## 5575808 (Ras-like protein 1) in Aedes aegypti

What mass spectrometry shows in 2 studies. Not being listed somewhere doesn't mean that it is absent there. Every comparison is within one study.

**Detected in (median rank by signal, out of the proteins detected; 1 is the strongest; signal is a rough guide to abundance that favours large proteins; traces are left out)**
• Aag-2 cells (Aedes aegypti with Chikungunya virus) — #850 of 1300 (1 study)
• Aag-2 cells — #940 of 1400 (1 study)
• midgut — #1700 of 2900 (1 study)